Title: Small muscular protein (Smpx), Mus musculus

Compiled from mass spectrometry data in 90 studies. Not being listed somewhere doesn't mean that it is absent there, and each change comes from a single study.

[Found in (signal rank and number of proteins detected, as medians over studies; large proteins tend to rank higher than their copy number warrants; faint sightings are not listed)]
• muscle-tendon junction  rank 300 of 3400 (1 study)
• left atrium  rank 480 of 5500 (1 study)
• gastrocnemius muscle  rank 410 of 2700 (7 studies, 260 to 820)
• quadriceps muscle  rank 460 of 3100 (3 studies, 220 to 480)
• right ventricle  rank 690 of 4900 (3 studies, 680 to 780)
• skeletal muscle  rank 620 of 3500 (14 studies, middle half 500 to 740)
• cardiomyocytes  rank 670 of 3700 (2 studies, 560 to 780)
• heart left ventricle  rank 520 of 2200 (4 studies, 430 to 740)
• left ventricle  rank 810 of 4800 (5 studies, 620 to 1300)
• soleus muscle  rank 720 of 3500 (8 studies, middle half 400 to 1500)
• heart  rank 780 of 3400 (32 studies, middle half 590 to 990)
• tibialis anterior muscle  rank 590 of 1900 (4 studies, 410 to 1500)
• flexor digitorum brevis muscle  rank 730 of 1700 (1 study)
• muscle  rank 1100 of 3500 (2 studies, 940 to 1200)
• forepaw  rank 820 of 1800 (1 study)
• heart infarct border zone  rank 1100 of 2900 (1 study)
• extensor digitorum longus muscle  rank 1200 of 3400 (2 studies, 780 to 1700)
• right atrium  rank 1600 of 5500 (2 studies, 480 to 2600)
• cardiac outflow tract  rank 1800 of 6200 (1 study)
• triceps brachii muscle  rank 1000 of 2000 (1 study)
• rectus femoris muscle  rank 1300 of 2700 (1 study)
• diaphragm  rank 2800 of 6100 (1 study)
• muscle stem cells  rank 2900 of 5900 (2 studies, 2500 to 3400)
• lung  rank 2600 of 4000 (3 studies, 850 to 5300)
• testis  rank 4100 of 8600 (3 studies, 3200 to 5000)
• primary myoblasts  rank 3800 of 6000 (1 study)
• stomach  rank 4800 of 7700 (1 study)
• large intestine  rank 4800 of 7300 (1 study)

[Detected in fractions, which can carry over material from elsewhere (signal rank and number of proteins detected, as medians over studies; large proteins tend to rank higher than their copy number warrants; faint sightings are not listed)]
• skeletal muscle, soluble fraction  rank 470 of 3100 (1 study)
• skeletal muscle, insoluble fraction  rank 460 of 1800 (1 study)
• heart, mitochondria  rank 490 of 1700 (1 study)
• heart, membranes  rank 1300 of 4900 (1 study)

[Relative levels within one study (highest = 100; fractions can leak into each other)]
• skeletal muscle 100, heart 59, large intestine 4

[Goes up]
• Ssbp1 knockout vs control, in ultrapure mitochondria isolated from hearts of 17-week-old mice: 1.4× (n=5)
• Polrmt knockout vs control, in Percoll-purified mitochondria from hearts of mice: 1.6× (n=9)
• Tfam knockout vs control, in Percoll-purified mitochondria from hearts of mice: 1.8× (n=2)
• chronic hypoxia vs standard chow diet (normoxia), in right ventricle of adult mice: 3.2× (n=4)

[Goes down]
• T-cadherin siRNA vs control siRNA, in C2C12 mouse myotubes: 1.5× (n=4)

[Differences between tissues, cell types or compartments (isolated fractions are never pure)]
• tendon vs central muscle, in soleus muscle of mice, dissected into parts: 21× lower (n=4)
• tendon vs muscle-tendon junction, in soleus muscle of mice, dissected into parts: 18× lower (n=4)

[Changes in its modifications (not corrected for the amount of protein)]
• S36 phosphorylation (Q9DC77): enalapril and metoprolol vs saline, in sham-operated mice, in left ventricle tissue of adult mice: 4.9× lower (n=6)
• S36 phosphorylation (Q9DC77): compound 258 (2 h) vs vehicle (2 h), in muscle bundles of mice: 5.9× higher (n=5)
• S36 phosphorylation (Q9DC77): compound 258 (30 min) vs vehicle (30 min), in muscle bundles of mice: 8.7× higher (n=5)